# Host binding partners of HA-tagged SARS-CoV NSP2 in A549 lung adenocarcinoma cells

HA-tagged non-structural protein 2 (NSP2) of SARS-CoV was expressed in A549 human lung cells by lentiviral transduction and purified with anti-HA beads three days later. The result was compared with control pull-downs of unrelated HA-tagged proteins and of non-transduced cells. NSP2 is cleaved from the viral replicase polyprotein and its role in replication is not well defined.

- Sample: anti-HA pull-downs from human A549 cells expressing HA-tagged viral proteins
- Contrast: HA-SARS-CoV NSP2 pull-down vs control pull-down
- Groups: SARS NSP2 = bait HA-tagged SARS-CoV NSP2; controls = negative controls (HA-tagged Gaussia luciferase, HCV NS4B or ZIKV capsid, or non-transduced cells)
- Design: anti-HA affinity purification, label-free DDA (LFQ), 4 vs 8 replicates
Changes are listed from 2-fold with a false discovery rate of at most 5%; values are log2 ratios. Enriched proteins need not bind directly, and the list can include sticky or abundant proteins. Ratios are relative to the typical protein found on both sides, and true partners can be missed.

Of 2115 proteins tested, 6 were enriched.

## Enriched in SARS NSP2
- PHB1 — +5.9, 4/4 agree
- STOML2 — +4.4, 4/4 agree
- PHB2 — +4.0, 4/4 agree
- STOM — +2.8, 4/4 agree
- CAV1 — +2.6, 4/4 agree
- SLC27A2 — +1.9, 4/4 agree

Four of the six enriched proteins belong to the SPFH family of membrane scaffolds: the mitochondrial inner-membrane prohibitins PHB1 and PHB2, the stomatin-like protein STOML2, and stomatin itself. Caveolin-1 is also enriched.